**tgm2b – Protein-glutamine gamma-glutamyltransferase 2 in Danio rerio [Q1ECX3]**

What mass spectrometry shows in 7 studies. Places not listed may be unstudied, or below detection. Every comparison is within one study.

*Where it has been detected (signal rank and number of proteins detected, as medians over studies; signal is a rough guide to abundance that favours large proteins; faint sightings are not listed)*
* sperm  no. 850 of 4700 (1 study)
* embryo  no. 600 of 1500 (1 study)
* testis  no. 620 of 1100 (1 study)
* atrium  no. 1600 of 5300 (1 study)
* larva  no. 1800 of 6000 (1 study)
* ventricle  no. 2000 of 5000 (1 study)
* larval trunk  no. 2200 of 5700 (1 study)

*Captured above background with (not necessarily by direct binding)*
* fully decellularized vs native whole ventricles [ventricles of adult zebrafish hearts]: 3x (n=3)